== flot1 (Flotillin), Xenopus tropicalis [A0A6I8S0E1] ==

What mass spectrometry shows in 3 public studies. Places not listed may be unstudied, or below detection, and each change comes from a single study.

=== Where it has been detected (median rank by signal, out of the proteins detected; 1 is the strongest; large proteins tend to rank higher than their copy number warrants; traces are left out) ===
- toe tip with claw; #330 of 2100 (1 study)
- back skin; #360 of 2100 (1 study)
- toe tip; #390 of 2300 (1 study)
- stratum corneum; #160 of 290 (1 study)
- embryo; #1200 of 1900 (1 study)